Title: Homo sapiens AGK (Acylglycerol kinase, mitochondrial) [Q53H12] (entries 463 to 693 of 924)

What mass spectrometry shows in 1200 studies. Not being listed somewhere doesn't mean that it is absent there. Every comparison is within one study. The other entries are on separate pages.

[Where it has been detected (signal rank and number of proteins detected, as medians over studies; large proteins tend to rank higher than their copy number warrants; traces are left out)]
umbilical cord blood: rank 1200 of 2200 (1 study)
A549-ACE2 cells: rank 1900 of 5700 (3 studies, 1000 to 2000)
aortic smooth muscle cells: rank 1800 of 5300 (1 study)
urothelial cells: rank 2200 of 7500 (1 study)
myocardium: rank 1300 of 2800 (1 study)
ovarian carcinoma: rank 1700 of 4400 (1 study)
SEM cells: rank 2300 of 8100 (1 study)
T24 cells: rank 1900 of 5700 (3 studies, 1300 to 2200)
A673 cells: rank 2000 of 5900 (2 studies, 1300 to 2600)
pericytes (Homo sapiens with Human immunodeficiency virus 1 with Severe acute respiratory syndrome coronavirus 2): rank 2100 of 6500 (1 study)
OE33 cells: rank 1700 of 4600 (2 studies, 1100 to 2400)
skin mast cells: rank 1400 of 2900 (1 study)
MRC-5 cells: rank 1800 of 4700 (2 studies, 1500 to 2100)
skin: rank 1700 of 4200 (6 studies, 600 to 2400)
Tig120 fibroblasts: rank 1500 of 3500 (1 study)
SNU-423 cells: rank 2100 of 6600 (1 study)
keratinocytes: rank 1700 of 4200 (5 studies, 1400 to 1900)
K029A cells: rank 2100 of 6600 (1 study)
hepatocyte spheroids: rank 1500 of 3200 (3 studies, 710 to 1700)
HUVEC-CS cells: rank 2000 of 5900 (1 study)
U2OS cells: rank 1900 of 5400 (15 studies, middle half 1500 to 2400)
PEER cells: rank 1500 of 3400 (1 study)
subcutaneous adipose tissue: rank 1800 of 4800 (2 studies, 1400 to 2100)
umbilical vein endothelial cells: rank 1900 of 5600 (4 studies, 840 to 2500)
cardiac fibroblasts: rank 1600 of 3900 (1 study)
NALM-6 cells: rank 2300 of 8100 (1 study)
luminal progenitor cells: rank 2000 of 5800 (1 study)
urothelial cells (Homo sapiens with BK polyomavirus): rank 2300 of 7500 (1 study)
iPSC-derived macrophages: rank 1700 of 4500 (4 studies, 1200 to 2100)
hepatocytes: rank 1600 of 3500 (7 studies, 700 to 1800)
glioblastoma tumor: rank 1500 of 3100 (1 study)
lung tumor: rank 1800 of 4700 (5 studies, 1300 to 2500)
germinal vesicle oocytes: rank 2000 of 6000 (1 study)
HFE145 cells: rank 1300 of 2400 (1 study)
substantia nigra: rank 1900 of 5000 (2 studies, 1300 to 2400)
SaOS-2 cells: rank 2200 of 7000 (1 study)
pancreatic tumor: rank 2400 of 8200 (2 studies, 1700 to 3000)
exocrine pancreas: rank 2000 of 5800 (2 studies, 1500 to 2500)
C3A cells: rank 1500 of 3400 (1 study)
NB4 cells: rank 1800 of 4900 (2 studies, 1800 to 1900)
cytotrophoblast progenitor cells: rank 1400 of 2900 (1 study)
SKM-1 cells: rank 2000 of 6000 (1 study)
liver: rank 1800 of 4700 (20 studies, middle half 1400 to 2100)
SW1990 cells: rank 2200 of 7000 (1 study)
intestinal organoid monolayers (Homo sapiens with microbial community): rank 2100 of 6300 (1 study)
iPS cells: rank 1600 of 3800 (4 studies, 1200 to 1900)
epidermal keratinocytes: rank 1600 of 3400 (2 studies, 550 to 2600)
medulloblastoma tumor: rank 2400 of 8300 (1 study)
foreskin fibroblasts: rank 1900 of 5100 (2 studies, 1600 to 2200)
brain microvascular endothelial cells: rank 1900 of 4900 (5 studies, 1600 to 2100)
NCI-H2030 cells: rank 2000 of 5600 (2 studies, 1900 to 2100)
HPNE cells: rank 1900 of 4900 (1 study)
osteosarcoma cells: rank 2300 of 7100 (1 study)
ReN-derived astrocytes: rank 1300 of 2300 (1 study)
testis: rank 2100 of 5700 (1 study)
Huh-7 Lunet cells: rank 1400 of 2700 (1 study)
pancreatic islets: rank 2100 of 5800 (2 studies, 1600 to 2500)
stem cell-derived cerebral organoids: rank 2000 of 5600 (1 study)
imBMEP-A cells: rank 1600 of 3500 (1 study)
HK-2 cells (Homo sapiens with Severe acute respiratory syndrome coronavirus 2): rank 1800 of 4300 (1 study)
parietal cortex: rank 1700 of 3700 (1 study)
stem cell-derived islets: rank 1900 of 4700 (1 study)
AML cells: rank 2100 of 5800 (4 studies, 1100 to 3100)
Mast97 cells: rank 2600 of 8700 (1 study)
blastocyst: rank 2100 of 5800 (1 study)
monocyte-derived mature dendritic cells (Homo sapiens with Human alphaherpesvirus 2): rank 1700 of 3900 (1 study)
A431 cells: rank 2500 of 7900 (3 studies, 2400 to 2500)
MV4-11 cells: rank 2300 of 7000 (4 studies, 1300 to 3500)
colorectal tumor: rank 2000 of 5100 (4 studies, 1300 to 2300)
BLM cells: rank 2500 of 7700 (1 study)
OCI-AML5 cells: rank 2100 of 5900 (1 study)
KBM-7 cells: rank 2400 of 7500 (1 study)
cultured breast cell line: rank 2300 of 6900 (1 study)
MKN cells: rank 1300 of 2200 (1 study)
A549-hACE2 cells (Homo sapiens with Severe acute respiratory syndrome coronavirus 2): rank 2300 of 6700 (1 study)
thymus: rank 1600 of 3100 (1 study)
intermediate monocytes: rank 1800 of 4100 (1 study)
mesenchymal stem cells: rank 2000 of 4800 (4 studies, 1200 to 3300)
HMC3 cells: rank 2500 of 8100 (2 studies, 2300 to 2800)
KG-1a cells: rank 2200 of 6000 (1 study)
LM3 cells: rank 2100 of 5300 (1 study)
KARPAS-45 cells: rank 1600 of 3400 (1 study)
Burkitt lymphoma tumor: rank 2000 of 4900 (1 study)
HFF cells infected with parasites (Toxoplasma gondii with Homo sapiens): rank 1800 of 4000 (1 study)
dermal fibroblasts: rank 2200 of 5700 (7 studies, 1400 to 2500)
trophectoderm stem cells: rank 1600 of 3000 (1 study)
adipose tissue mast cells: rank 1600 of 3000 (1 study)
renal proximal tubular epithelial cells: rank 2500 of 7500 (1 study)
HaCaT cells: rank 2000 of 4900 (6 studies, 1100 to 2700)
Purkinje cells: rank 1700 of 3400 (1 study)
HPB-ALL cells: rank 1600 of 3200 (1 study)
pancreatic duct-like organoids: rank 2100 of 5200 (2 studies, 1500 to 2600)
AC16 cells (Homo sapiens with Severe acute respiratory syndrome coronavirus 2): rank 1900 of 4400 (1 study)
renal proximal tubular epithelial cells (Homo sapiens with BK polyomavirus): rank 2500 of 7500 (1 study)
skin-derived mast cells: rank 1900 of 4100 (1 study)
MelJuSo cells: rank 2100 of 5000 (2 studies, 1100 to 3000)
Caco-2 cells (Homo sapiens with Severe acute respiratory syndrome coronavirus 2): rank 2100 of 5100 (4 studies, 1800 to 2400)
B-ALL cells: rank 1200 of 1800 (1 study)
SUP-T1 cells: rank 1500 of 2700 (2 studies, 1200 to 1800)
HSMM-C3 cells: rank 1900 of 4100 (1 study)
endometrium: rank 1800 of 4000 (1 study)
macrophages: rank 1800 of 3600 (2 studies, 1500 to 2000)
A549-hACE2 cells: rank 2400 of 6700 (1 study)
neuroblastoma cells: rank 1800 of 3800 (1 study)
skin tumor: rank 2400 of 6500 (1 study)
podocytes: rank 1600 of 2900 (1 study)
cancer cell lines: rank 2400 of 6900 (2 studies, 2300 to 2600)
naive pluripotent stem cells: rank 1900 of 4300 (1 study)
thyroid gland: rank 1900 of 4100 (2 studies, 1800 to 2000)
MAST109 cells: rank 2800 of 8700 (1 study)
ACHN cells: rank 1700 of 3400 (1 study)
platelets: rank 1800 of 3500 (4 studies, 1300 to 2000)
OCI-AML3 cells: rank 2000 of 4300 (3 studies, 1900 to 2200)
BT-549 cells: rank 2500 of 7000 (3 studies, 2000 to 3000)
mitral valve: rank 1600 of 3000 (1 study)
olfactory mucosa: rank 1700 of 3300 (1 study)
breast: rank 2500 of 6600 (2 studies, 2000 to 3000)
intrahepatic cholangiocarcinoma cell lines: rank 1600 of 2700 (1 study)
adrenal medulla: rank 1500 of 2400 (1 study)
carotid atherosclerotic plaque: rank 2000 of 4400 (1 study)
AGS cells: rank 2200 of 5300 (3 studies, 1700 to 2500)
nasal epithelium ALI culture: rank 2000 of 4300 (1 study)
UPMD2 cells: rank 1700 of 3200 (1 study)
SNU-387 cells: rank 2400 of 6300 (2 studies, 1800 to 3100)
THP-1 cells: rank 2200 of 5000 (14 studies, middle half 1500 to 2500)
bone marrow leukemic blasts: rank 1400 of 2200 (1 study)
BJ-5ta cells: rank 2500 of 6400 (1 study)
NCI-H1568 cells: rank 2600 of 7200 (1 study)
diffuse intrinsic pontine glioma cells: rank 1800 of 3300 (1 study)
Caki-1 cells: rank 1600 of 2800 (2 studies, 1400 to 1900)
trophectoderm-like cells: rank 2900 of 8600 (1 study)
IMR-90 cells: rank 2700 of 7500 (1 study)
neutrophils: rank 2200 of 5000 (1 study)
MOLT-16 cells: rank 1800 of 3400 (1 study)
mesangial cells: rank 2600 of 6800 (1 study)
U1 cells (Homo sapiens with Human immunodeficiency virus 1): rank 2500 of 6400 (1 study)
KG-1 cells: rank 2400 of 6000 (1 study)
H1944 cells: rank 1600 of 2700 (1 study)
telencephalic organoids: rank 2400 of 5900 (1 study)
trophoblast stem cells: rank 2300 of 5200 (2 studies, 1800 to 2700)
KM12L4a cells: rank 2400 of 5600 (1 study)
coronary artery smooth muscle cells: rank 2000 of 3800 (1 study)
KM12 cells: rank 2600 of 6700 (1 study)
OECM-1 cells: rank 2600 of 6700 (1 study)
bone marrow mesenchymal stem cells: rank 2700 of 7100 (1 study)
jejunal enteroids: rank 2600 of 6700 (1 study)
CCRF-CEM cells: rank 1900 of 3600 (1 study)
SW1463 cells: rank 3000 of 8600 (1 study)
SeAx cells: rank 1900 of 3500 (1 study)
osteoblasts: rank 2700 of 7100 (1 study)
giant cell tumor of bone cells: rank 2700 of 7000 (1 study)
LOUCY cells: rank 1900 of 3600 (1 study)
skeletal muscle: rank 1700 of 2700 (7 studies, 560 to 2100)
bone marrow mesenchymal progenitor cells: rank 1900 of 3500 (1 study)
urinary bladder: rank 2200 of 4600 (1 study)
pheochromocytoma cells: rank 1900 of 3600 (1 study)
nasal epithelium ALI culture (Homo sapiens with Severe acute respiratory syndrome coronavirus 2): rank 2100 of 4300 (1 study)
P12-ICHIKAWA cells: rank 1900 of 3300 (1 study)
ALL-SIL cells: rank 1800 of 3300 (1 study)
KM12C cells: rank 2700 of 6800 (1 study)
SK-OV-3 cells: rank 2300 of 4800 (3 studies, 2000 to 2800)
SCC-25 cells: rank 1800 of 3300 (1 study)
melanoma: rank 2500 of 6100 (2 studies, 1800 to 3200)
blood platelets: rank 1800 of 3000 (2 studies, 1200 to 2400)
colon: rank 2200 of 4400 (3 studies, 1600 to 2400)
SQ20B cells: rank 1900 of 3200 (1 study)
meibomian gland carcinoma cells: rank 2000 of 3800 (1 study)
pancreas: rank 2600 of 6200 (3 studies, 2200 to 3100)
Caco-2 cells: rank 2300 of 4900 (4 studies, 1000 to 2700)
ERα-CALUX cells: rank 2300 of 4700 (1 study)
frontal lobe: rank 1800 of 3000 (1 study)
ABC-1 cells: rank 1900 of 3300 (1 study)
Hs 766T cells: rank 1700 of 2700 (1 study)
jejunal enterocytes: rank 2600 of 6200 (1 study)
MUTZ-3 cells: rank 2200 of 4200 (1 study)
HaCaT cells (Homo sapiens with Human alphaherpesvirus 1): rank 2600 of 5800 (1 study)
peripheral blood leukocytes: rank 2200 of 4100 (1 study)
colon mucosa: rank 2100 of 3700 (4 studies, 1500 to 2700)
SNU-C5 cells (Homo sapiens with Escherichia coli): rank 3300 of 9100 (1 study)
articular chondrocytes: rank 2900 of 7200 (1 study)
H4 neuroglioma cells: rank 2000 of 3500 (1 study)
ARPE-19 cells: rank 2800 of 6600 (2 studies)
blood: rank 2000 of 3400 (1 study)
myotubes: rank 2100 of 3700 (2 studies, 1700 to 2500)
SKOV3-IP1 cells: rank 2800 of 6300 (1 study)
LM2 cells: rank 3000 of 7400 (1 study)
VL-17A cells: rank 2700 of 6100 (1 study)
2102Ep cells: rank 2000 of 3200 (1 study)
neural stem cell spheroids: rank 1800 of 2600 (1 study)
pancreatic cancer cell lines: rank 2100 of 3500 (1 study)
U-937 cells: rank 2800 of 6100 (4 studies, 2300 to 4000)
JSQ-3 cells: rank 2000 of 3300 (1 study)
WPMY-1 cells: rank 2000 of 3100 (1 study)
epidermis of skin equivalent: rank 2200 of 3700 (1 study)
pancreatic tumor epithelium: rank 2000 of 3200 (1 study)
PL-21 cells: rank 2700 of 5700 (1 study)
EOL-1 cells: rank 2700 of 5900 (1 study)
SNU-C5 cells: rank 3200 of 8000 (1 study)
soleus muscle: rank 2200 of 3600 (1 study)
esophagus: rank 2100 of 3400 (5 studies, 540 to 2600)
motor cortex: rank 2000 of 3000 (1 study)
OV81.2 cells: rank 3100 of 7200 (1 study)
femoral artery: rank 2200 of 3600 (1 study)
embryoid bodies: rank 3200 of 7200 (1 study)
mature monocyte-derived dendritic cells (Homo sapiens with human herpesvirus 2): rank 2300 of 3800 (1 study)
blood neutrophils: rank 2400 of 4000 (6 studies, 960 to 2700)
ileum: rank 2300 of 3500 (1 study)
HSB-2 cells: rank 2200 of 3300 (1 study)
TIG-3 cells: rank 3100 of 6700 (1 study)
bone marrow stromal stem cells: rank 2300 of 3700 (1 study)
THP-1 cells (Homo sapiens with Semliki Forest virus): rank 2700 of 4900 (1 study)
Caki-2 cells: rank 2200 of 3300 (1 study)
ECRF24 cells: rank 2300 of 3300 (1 study)
HPAF-II cells: rank 2800 of 4900 (1 study)
jejunal mucosa: rank 3200 of 6400 (1 study)
Ramos cells: rank 2700 of 4600 (2 studies, 1400 to 4100)
rectal cancer: rank 2600 of 4000 (1 study)
HCT-15 cells: rank 3200 of 5900 (2 studies, 2400 to 3900)
KM12SM cells: rank 3400 of 6700 (1 study)
tonsil: rank 2900 of 5000 (1 study)
dental pulp stem cells: rank 2700 of 4400 (1 study)
OCI-AML2 cells: rank 3000 of 5200 (2 studies, 2800 to 3300)
PLB-985 cells: rank 3300 of 5900 (1 study)
ML-2 cells: rank 3300 of 5800 (1 study)
MFM223 and MDA-MB-231 cells: rank 3700 of 6900 (1 study)
AsPC-1 cells: rank 3700 of 6700 (1 study)
sperm: rank 3300 of 5000 (3 studies, 2500 to 3600)
exocrine pancreas parenchyma: rank 3800 of 5900 (1 study)
QBI-293 cells: rank 4200 of 7000 (1 study)
EGI-1 cells: rank 4000 of 5800 (1 study)
mammary xenograft tumor (Homo sapiens with Mus musculus): rank 4800 of 8100 (1 study)